Sarkosyl-soluble proteins from the angular gyrus of elderly human brains without Alzheimer's disease (rows 1–202 of 4040)

Angular gyrus tissue from age-matched control donors was homogenized in buffer with 1% sarkosyl and 500 mM NaCl. The supernatant remaining after a 100,000 g spin was analysed by label-free proteomics. Sarkosyl dissolves membranes, so this fraction holds most cytosolic, mitochondrial and membrane proteins of the tissue.

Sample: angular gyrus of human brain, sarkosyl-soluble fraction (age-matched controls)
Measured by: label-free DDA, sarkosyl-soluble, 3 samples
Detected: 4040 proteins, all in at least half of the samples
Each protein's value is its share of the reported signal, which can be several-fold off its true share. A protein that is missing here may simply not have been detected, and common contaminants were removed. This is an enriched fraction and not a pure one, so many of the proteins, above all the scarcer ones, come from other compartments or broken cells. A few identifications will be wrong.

| Rank | Gene name | Protein | Share (ppm) | Known location |
| --- | --- | --- | --- | --- |
| 1 | CLTC | Clathrin heavy chain 1 | 10000 | cytoplasmic vesicle membrane and membrane |
| 2 | DYNC1H1 | Cytoplasmic dynein 1 heavy chain 1 | 9800 | cytoplasm and cytoskeleton |
| 3 | SPTAN1 | Spectrin alpha chain, non-erythrocytic 1 | 8400 | cytoplasm and cytoskeleton |
| 4 | SPTBN1 | Spectrin beta chain, non-erythrocytic 1 | 6500 | cytoplasm and cytoskeleton |
| 5 | CKB | Creatine kinase B-type | 6000 | cytoplasm and cytosol |
| 6 | GAPDH | Glyceraldehyde-3-phosphate dehydrogenase | 5800 | cytoplasm and cytosol |
| 7 | NSF | Vesicle-fusing ATPase | 5300 | cytoplasm |
| 8 | MDH2 | Malate dehydrogenase, mitochondrial | 5100 | mitochondrion |
| 9 | CNTN1 | Contactin-1 | 4800 | cell membrane |
| 10 | PLEC | Plectin | 4700 | cytoplasm and cytoskeleton |
| 11 | ACO2 | Aconitate hydratase, mitochondrial | 4700 | mitochondrion |
| 12 | DPYSL2 | Dihydropyrimidinase-related protein 2 | 4500 | cytoplasm and cytosol |
| 13 | AP2A1 | AP-2 complex subunit alpha-1 | 4400 | cell membrane and membrane |
| 14 | NEFL | Neurofilament light polypeptide | 4300 | cell projection and axon |
| 15 | ATP5F1B | ATP synthase F(1) complex subunit beta, mitochondrial | 4200 | mitochondrion |
| 16 | GOT2 | Aspartate aminotransferase, mitochondrial | 4200 | mitochondrion and cell membrane |
| 17 | SLC25A12 | Electrogenic aspartate/glutamate antiporter SLC25A12, mitochondrial | 4000 | mitochondrion |
| 18 | CNP | 2',3'-cyclic-nucleotide 3'-phosphodiesterase | 3900 | membrane and melanosome |
| 19 | STXBP1 | Syntaxin-binding protein 1 | 3700 | cytoplasm and cytosol |
| 20 | RAC1 | Ras-related C3 botulinum toxin substrate 1 | 3700 | cell membrane and melanosome |
| 21 | PEBP1 | Phosphatidylethanolamine-binding protein 1 | 3700 | cytoplasm |
| 22 | CNTNAP1 | Contactin-associated protein 1 | 3700 | membrane and cell junction |
| 23 | CS | Citrate synthase, mitochondrial | 3700 | mitochondrion |
| 24 | AP2A2 | AP-2 complex subunit alpha-2 | 3600 | cell membrane and membrane |
| 25 | ATP6V1A | V-type proton ATPase catalytic subunit A | 3600 | cytoplasm and cytosol |
| 26 | TPI1 | Triosephosphate isomerase | 3600 | cytoplasm |
| 27 | PKM | Pyruvate kinase PKM | 3600 | cytoplasm and nucleus |
| 28 | CKMT1A | Creatine kinase U-type, mitochondrial | 3500 | mitochondrion |
| 29 | TNR | Tenascin-R | 3500 | secreted and extracellular space |
| 30 | SYN1 | Synapsin-1 | 3400 | synapse and Golgi |
| 31 | ANK2 | Ankyrin-2 | 3300 | cytoplasm and cytoskeleton |
| 32 | NFASC | Neurofascin | 3300 | cell membrane and cell junction |
| 33 | HK1 | Hexokinase-1 | 3300 | mitochondrion and cytoplasm |
| 34 | VDAC2 | Non-selective voltage-gated ion channel VDAC2 | 3200 | mitochondrion and membrane |
| 35 | GNAO1 | Guanine nucleotide-binding protein G(o) subunit alpha | 3200 | cell membrane and membrane |
| 36 | ANXA6 | Annexin A6 | 3200 | cytoplasm and melanosome |
| 37 | PLP1 | Myelin proteolipid protein | 3200 | cell membrane and myelin membrane |
| 38 | ALDOA | Fructose-bisphosphate aldolase A | 3200 | cytoplasm and myofibril |
| 39 | IGSF8 | Immunoglobulin superfamily member 8 | 3000 | cell membrane |
| 40 | VDAC1 | Non-selective voltage-gated ion channel VDAC1 | 3000 | mitochondrion and cell membrane |
| 41 | GPI | Glucose-6-phosphate isomerase | 2900 | cytoplasm and secreted |
| 42 | ATP5F1A | ATP synthase F(1) complex subunit alpha, mitochondrial | 2900 | mitochondrion and cell membrane |
| 43 | HSPA8 | Heat shock cognate 71 kDa protein | 2900 | cytoplasm and melanosome |
| 44 | ATP1A2 | Sodium/potassium-transporting ATPase subunit alpha-2 | 2900 | membrane and cell membrane |
| 45 | HBB | Hemoglobin subunit beta | 2800 |  |
| 46 | UQCRC2 | Cytochrome b-c1 complex subunit 2, mitochondrial | 2800 | mitochondrion |
| 47 | PGK1 | Phosphoglycerate kinase 1 | 2800 | cytoplasm and cytosol |
| 48 | HSPA12A | Heat shock 70 kDa protein 12A | 2800 | cytoplasm and nucleus |
| 49 | ATP1A1 | Sodium/potassium-transporting ATPase subunit alpha-1 | 2800 | cell membrane and basolateral cell membrane |
| 50 | DNM1 | Dynamin-1 | 2800 | cell membrane and membrane |
| 51 | AP2B1 | AP-2 complex subunit beta | 2700 | cell membrane and membrane |
| 52 | ENO1 | Alpha-enolase | 2700 | cytoplasm and cell membrane |
| 53 | SLC25A11 | Mitochondrial 2-oxoglutarate/malate carrier protein | 2700 | mitochondrion |
| 54 | INA | Alpha-internexin | 2700 |  |
| 55 | GFAP | Glial fibrillary acidic protein | 2600 | cytoplasm |
| 56 | HSPD1 | 60 kDa heat shock protein, mitochondrial | 2600 | mitochondrion |
| 57 | PFKP | ATP-dependent 6-phosphofructokinase, platelet type | 2600 | cytoplasm |
| 58 | CAMK2A | Calcium/calmodulin-dependent protein kinase type II subunit alpha | 2500 | synapse and postsynaptic density |
| 59 | HSP90AA1 | Heat shock protein HSP 90-alpha | 2500 | nucleus and cytoplasm |
| 60 | TUBA4A | Tubulin alpha-4A chain | 2400 | cytoplasm and cytoskeleton |
| 61 | MAP1B | Microtubule-associated protein 1B | 2400 | cytoplasm and cytoskeleton |
| 62 | CBR1 | Carbonyl reductase [NADPH] 1 | 2400 | cytoplasm |
| 63 | UBA1 | Ubiquitin-like modifier-activating enzyme 1 | 2300 | cytoplasm and mitochondrion |
| 64 | PHB2 | Prohibitin-2 | 2300 | mitochondrion and cytoplasm |
| 65 | NNT | NAD(P) transhydrogenase, mitochondrial | 2300 | mitochondrion |
| 66 | TUBB3 | Tubulin beta-3 chain | 2300 | cytoplasm and cytoskeleton |
| 67 | UCHL1 | Ubiquitin carboxyl-terminal hydrolase isozyme L1 | 2200 | cytoplasm and endoplasmic reticulum |
| 68 | ATP1A3 | Sodium/potassium-transporting ATPase subunit alpha-3 | 2200 | cell membrane |
| 69 | GNB2 | Guanine nucleotide-binding protein G(I)/G(S)/G(T) subunit beta-2 | 2200 | cytoplasm and perinuclear region |
| 70 | SYT1 | Synaptotagmin-1 | 2200 | cytoplasmic vesicle and secretory vesicle membrane |
| 71 | NDUFS1 | NADH-ubiquinone oxidoreductase 75 kDa subunit, mitochondrial | 2200 | mitochondrion |
| 72 | UQCRC1 | Cytochrome b-c1 complex subunit 1, mitochondrial | 2200 | mitochondrion |
| 73 | HBA1 | Hemoglobin subunit alpha | 2100 |  |
| 74 | PRDX5 | Peroxiredoxin-5, mitochondrial | 2100 | mitochondrion and cytoplasm |
| 75 | ENO2 | Gamma-enolase | 2100 | cytoplasm and cell membrane |
| 76 | SLC25A3 | Solute carrier family 25 member 3 | 2100 | mitochondrion |
| 77 | FH | Fumarate hydratase, mitochondrial | 2100 | mitochondrion and cytoplasm |
| 78 | PYGB | Glycogen phosphorylase, brain form | 2000 |  |
| 79 | FASN | Fatty acid synthase | 2000 | cytoplasm and melanosome |
| 80 | CTSD | Cathepsin D | 2000 | lysosome and melanosome |
| 81 | QDPR | Dihydropteridine reductase | 2000 |  |
| 82 | BCAN | Brevican core protein | 1900 | secreted and extracellular space |
| 83 | ATP6V1B2 | V-type proton ATPase subunit B, brain isoform | 1900 | apical cell membrane and melanosome |
| 84 | GLS | Glutaminase kidney isoform, mitochondrial | 1900 | mitochondrion and cytoplasm |
| 85 | NRCAM | Neuronal cell adhesion molecule | 1800 | cell membrane and cell projection |
| 86 | PFKM | ATP-dependent 6-phosphofructokinase, muscle type | 1800 | cytoplasm |
| 87 | NCDN | Neurochondrin | 1800 | cytoplasm and cytosol |
| 88 | MBP | Myelin basic protein | 1800 | myelin membrane and nucleus |
| 89 | DMXL2 | DmX-like protein 2 | 1800 | cytoplasmic vesicle and secretory vesicle |
| 90 | OXCT1 | Succinyl-CoA:3-ketoacid coenzyme A transferase 1, mitochondrial | 1800 | mitochondrion |
| 91 | AP2M1 | AP-2 complex subunit mu | 1800 | cell membrane and membrane |
| 92 | ATP6V0A1 | V-type proton ATPase 116 kDa subunit a 1 | 1700 | cytoplasmic vesicle and clathrin-coated vesicle membrane |
| 93 | ALB | Albumin | 1700 | secreted |
| 94 | ACTN1 | Alpha-actinin-1 | 1700 | cytoplasm and cytoskeleton |
| 95 | HADHA | Trifunctional enzyme subunit alpha, mitochondrial | 1700 | mitochondrion |
| 96 | NCAM1 | Neural cell adhesion molecule 1 | 1700 | cell membrane and secreted |
| 97 | GOT1 | Aspartate aminotransferase, cytoplasmic | 1700 | cytoplasm |
| 98 | SLC12A5 | Solute carrier family 12 member 5 | 1700 | cell membrane and cell projection |
| 99 | GDI1 | Rab GDP dissociation inhibitor alpha | 1600 | cytoplasm and Golgi |
| 100 | LDHB | L-lactate dehydrogenase B chain | 1600 | cytoplasm and mitochondrion |
| 101 | MTCH2 | Mitochondrial carrier homolog 2 | 1600 | mitochondrion |
| 102 | CRMP1 | Dihydropyrimidinase-related protein 1 | 1600 | cytoplasm and cytoskeleton |
| 103 | EPB41L3 | Band 4.1-like protein 3 | 1600 | cytoplasm and cytoskeleton |
| 104 | PFKL | ATP-dependent 6-phosphofructokinase, liver type | 1600 | cytoplasm |
| 105 | SIRT2 | NAD-dependent protein deacetylase sirtuin-2 | 1600 | nucleus and cytoplasm |
| 106 | NIPSNAP1 | Protein NipSnap homolog 1 | 1600 | mitochondrion |
| 107 | TCP1 | T-complex protein 1 subunit alpha | 1600 | cytoplasm and cytosol |
| 108 | PDHA1 | Pyruvate dehydrogenase E1 component subunit alpha, somatic form, mitochondrial | 1600 | mitochondrion |
| 109 | VIM | Vimentin | 1600 | cytoplasm and cytoskeleton |
| 110 | ALDH2 | Aldehyde dehydrogenase, mitochondrial | 1600 | mitochondrion |
| 111 | NDUFV1 | NADH dehydrogenase [ubiquinone] flavoprotein 1, mitochondrial | 1600 | mitochondrion |
| 112 | SYN2 | Synapsin-2 | 1600 | synapse |
| 113 | MYO5A | Unconventional myosin-Va | 1600 |  |
| 114 | NDUFS3 | NADH dehydrogenase [ubiquinone] iron-sulfur protein 3, mitochondrial | 1600 | mitochondrion |
| 115 | ATP2A2 | Sarcoplasmic/endoplasmic reticulum calcium ATPase 2 | 1500 | endoplasmic reticulum and sarcoplasmic reticulum membrane |
| 116 | HAPLN2 | Hyaluronan and proteoglycan link protein 2 | 1500 | secreted and extracellular space |
| 117 | ATP5PO | ATP synthase peripheral stalk subunit OSCP, mitochondrial | 1500 | mitochondrion |
| 118 | ALDOC | Fructose-bisphosphate aldolase C | 1500 |  |
| 119 | TPP1 | Tripeptidyl-peptidase 1 | 1500 | lysosome and melanosome |
| 120 | SDHA | Succinate dehydrogenase [ubiquinone] flavoprotein subunit, mitochondrial | 1500 | mitochondrion |
| 121 | DLD | Dihydrolipoyl dehydrogenase, mitochondrial | 1500 | mitochondrion and nucleus |
| 122 | SEPTIN5 | Septin-5 | 1500 | cytoplasm and cytoskeleton |
| 123 | HSPA9 | Stress-70 protein, mitochondrial | 1500 | mitochondrion and nucleus |
| 124 | CAND1 | Cullin-associated NEDD8-dissociated protein 1 | 1500 | cytoplasm and nucleus |
| 125 | FLNA | Filamin-A | 1500 | cytoplasm and cell cortex |
| 126 | NDUFA9 | NADH dehydrogenase [ubiquinone] 1 alpha subcomplex subunit 9, mitochondrial | 1500 | mitochondrion |
| 127 | PPP2R1A | Serine/threonine-protein phosphatase 2A 65 kDa regulatory subunit A alpha isoform | 1500 | cytoplasm and nucleus |
| 128 | LANCL1 | Glutathione S-transferase LANCL1 | 1500 | cytoplasm and cell membrane |
| 129 | NEGR1 | Neuronal growth regulator 1 | 1400 | cell membrane |
| 130 | PPIA | Peptidyl-prolyl cis-trans isomerase A | 1400 | cytoplasm and secreted |
| 131 | TUBA1C | Tubulin alpha-1C chain | 1400 | cytoplasm and cytoskeleton |
| 132 | H2AZ1 | Histone H2A.Z | 1400 | nucleus and chromosome |
| 133 | PRDX2 | Peroxiredoxin-2 | 1400 | cytoplasm |
| 134 | VCP | Transitional endoplasmic reticulum ATPase | 1400 | cytoplasm and cytosol |
| 135 | VDAC3 | Non-selective voltage-gated ion channel VDAC3 | 1400 | mitochondrion and membrane |
| 136 | SLC3A2 | Amino acid transporter heavy chain SLC3A2 | 1400 | apical cell membrane and cell membrane |
| 137 | TKT | Transketolase | 1400 |  |
| 138 | L1CAM | Neural cell adhesion molecule L1 | 1400 | cell membrane and cell projection |
| 139 | ALDH6A1 | Methylmalonate-semialdehyde/malonate-semialdehyde dehydrogenase [acylating], mitochondrial | 1400 | mitochondrion |
| 140 | LGALS1 | Galectin-1 | 1400 | secreted and extracellular space |
| 141 | ALDH5A1 | Succinate-semialdehyde dehydrogenase, mitochondrial | 1400 | mitochondrion |
| 142 | GNB1 | Guanine nucleotide-binding protein G(I)/G(S)/G(T) subunit beta-1 | 1400 |  |
| 143 | MAOB | Amine oxidase [flavin-containing] B | 1400 | mitochondrion |
| 144 | ANXA5 | Annexin A5 | 1300 |  |
| 145 | CNDP2 | Cytosolic non-specific dipeptidase | 1300 | cytoplasm |
| 146 | EEF2 | Elongation factor 2 | 1300 | cytoplasm and nucleus |
| 147 | ABAT | 4-aminobutyrate aminotransferase, mitochondrial | 1300 | mitochondrion |
| 148 | NCAN | Neurocan core protein | 1300 | secreted |
| 149 | CRYAB | Alpha-crystallin B chain | 1300 | cytoplasm and nucleus |
| 150 | SYNJ1 | Synaptojanin-1 | 1300 | cytoplasm and perinuclear region |
| 151 | ME3 | NADP-dependent malic enzyme, mitochondrial | 1300 | mitochondrion |
| 152 | OPA1 | Dynamin-like GTPase OPA1, mitochondrial | 1300 | mitochondrion |
| 153 | DLAT | Dihydrolipoyllysine-residue acetyltransferase component of pyruvate dehydrogenase complex, mitochondrial | 1300 | mitochondrion |
| 154 | CANX | Calnexin | 1300 | endoplasmic reticulum and mitochondrion |
| 155 | GPD2 | Glycerol-3-phosphate dehydrogenase, mitochondrial | 1300 | mitochondrion |
| 156 | NDUFA10 | NADH dehydrogenase [ubiquinone] 1 alpha subcomplex subunit 10, mitochondrial | 1300 | mitochondrion |
| 157 | CYCS | Cytochrome c | 1300 | mitochondrion |
| 158 | HSP90AB1 | Heat shock protein HSP 90-beta | 1300 | cytoplasm and melanosome |
| 159 | KBTBD11 | Kelch repeat and BTB domain-containing protein 11 | 1300 |  |
| 160 | MAP1A | Microtubule-associated protein 1A | 1300 | cytoplasm and cytoskeleton |
| 161 | ETFA | Electron transfer flavoprotein subunit alpha, mitochondrial | 1300 | mitochondrion |
| 162 | CTNNB1 | Catenin beta-1 | 1200 | cytoplasm and nucleus |
| 163 | MAPRE3 | Microtubule-associated protein RP/EB family member 3 | 1200 | cytoplasm and cytoskeleton |
| 164 | GSN | Gelsolin | 1200 | cytoplasm and cytoskeleton |
| 165 | NEFM | Neurofilament medium polypeptide | 1200 | cytoplasm and cytoskeleton |
| 166 | EEF1G | Elongation factor 1-gamma | 1200 |  |
| 167 | GANAB | Neutral alpha-glucosidase AB | 1200 | endoplasmic reticulum and Golgi |
| 168 | SEPTIN3 | Neuronal-specific septin-3 | 1200 | cytoplasm and cytoskeleton |
| 169 | PHB1 | Prohibitin 1 | 1200 | mitochondrion and nucleus |
| 170 | TUBB4A | Tubulin beta-4A chain | 1200 | cytoplasm and cytoskeleton |
| 171 | UQCRFS1 | Cytochrome b-c1 complex subunit Rieske, mitochondrial | 1200 | mitochondrion |
| 172 | VCAN | Versican core protein | 1200 | secreted and extracellular space |
| 173 | CACNA2D1 | Voltage-dependent calcium channel subunit alpha-2/delta-1 | 1200 | membrane and cell membrane |
| 174 | WDR1 | WD repeat-containing protein 1 | 1200 | cytoplasm and cytoskeleton |
| 175 | H2BC12 | Histone H2B type 1-K | 1200 | nucleus and chromosome |
| 176 | ACTN4 | Alpha-actinin-4 | 1200 | nucleus and cytoplasm |
| 177 | ATP1B1 | Sodium/potassium-transporting ATPase subunit beta-1 | 1200 | cell membrane and apical cell membrane |
| 178 | HSPA5 | Endoplasmic reticulum chaperone BiP | 1200 | endoplasmic reticulum and melanosome |
| 179 | SV2A | Synaptic vesicle glycoprotein 2A | 1200 | presynapse and cytoplasmic vesicle |
| 180 | A0A0B4J2D5 | Putative glutamine amidotransferase-like class 1 domain-containing protein 3B, mitochondrial | 1200 |  |
| 181 | HSPA1A | Heat shock 70 kDa protein 1A | 1200 | cytoplasm and nucleus |
| 182 | CCT8 | T-complex protein 1 subunit theta | 1200 | cytoplasm and cytoskeleton |
| 183 | CTNNA2 | Catenin alpha-2 | 1200 | cell membrane and cytoplasm |
| 184 | ACLY | ATP-citrate synthase | 1200 | cytoplasm and cytosol |
| 185 | RAB14 | Ras-related protein Rab-14 | 1200 | recycling endosome and early endosome membrane |
| 186 | NDUFS2 | NADH dehydrogenase [ubiquinone] iron-sulfur protein 2, mitochondrial | 1100 | mitochondrion |
| 187 | HSD17B4 | Peroxisomal multifunctional enzyme type 2 | 1100 | peroxisome |
| 188 | SUCLG1 | Succinate--CoA ligase [ADP/GDP-forming] subunit alpha, mitochondrial | 1100 | mitochondrion |
| 189 | ATP2B4 | Plasma membrane calcium-transporting ATPase 4 | 1100 | cell membrane and cell projection |
| 190 | ADD1 | Alpha-adducin | 1100 | cytoplasm and cytoskeleton |
| 191 | SEPTIN7 | Septin-7 | 1100 | cytoplasm and chromosome |
| 192 | HSP90B1 | Endoplasmin | 1100 | endoplasmic reticulum and sarcoplasmic reticulum lumen |
| 193 | PDHB | Pyruvate dehydrogenase E1 component subunit beta, mitochondrial | 1100 | mitochondrion |
| 194 | CA1 | Carbonic anhydrase 1 | 1100 | cytoplasm |
| 195 | SLC25A4 | ADP/ATP translocase 1 | 1100 | mitochondrion and membrane |
| 196 | H4C1 | Histone H4 | 1100 | nucleus and chromosome |
| 197 | CCT7 | T-complex protein 1 subunit eta | 1100 | cytoplasm |
| 198 | SCCPDH | Saccharopine dehydrogenase-like oxidoreductase | 1100 |  |
| 199 | CCT2 | T-complex protein 1 subunit beta | 1100 | cytoplasm |
| 200 | CCT3 | T-complex protein 1 subunit gamma | 1100 | cytoplasm |
| 201 | MAP2 | Microtubule-associated protein 2 | 1100 | cytoplasm and cytoskeleton |
| 202 | SDHB | Succinate dehydrogenase [ubiquinone] iron-sulfur subunit, mitochondrial | 1100 | mitochondrion |

Several protein groups rank highly: glycolytic enzymes (GAPDH, TPI1, PKM, ALDOA, PGK1), creatine kinases and mitochondrial metabolic enzymes, and synaptic-vesicle and endocytic machinery (clathrin, AP-2, NSF, STXBP1, synapsin-1). Myelin proteolipid protein and CNP reflect white-matter content, and hemoglobin beta indicates residual blood in the tissue.